LOC_Os03g57140 (Expressed protein), Oryza sativa

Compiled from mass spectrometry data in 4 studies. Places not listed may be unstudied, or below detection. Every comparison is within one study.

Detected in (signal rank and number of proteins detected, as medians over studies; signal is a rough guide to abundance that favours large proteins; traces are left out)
* seedling — rank 2100 of 4200 (1 study)
* shoot — rank 2300 of 4300 (1 study)
* shoot (Oryza sativa with Rhizoctonia solani) — rank 2400 of 4300 (1 study)
* leaf — rank 3800 of 6200 (1 study)

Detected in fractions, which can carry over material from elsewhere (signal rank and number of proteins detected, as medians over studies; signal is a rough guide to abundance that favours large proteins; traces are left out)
* leaf sheath, plasma membrane — rank 380 of 1900 (1 study)
* etiolated seedling, plasma membrane — rank 340 of 1500 (1 study)
* leaf, plasma membrane — rank 460 of 2000 (1 study)
* shoot, extracellular vesicles — rank 950 of 3900 (1 study)
* shoot, extracellular vesicles (Oryza sativa with Rhizoctonia solani) — rank 880 of 3300 (1 study)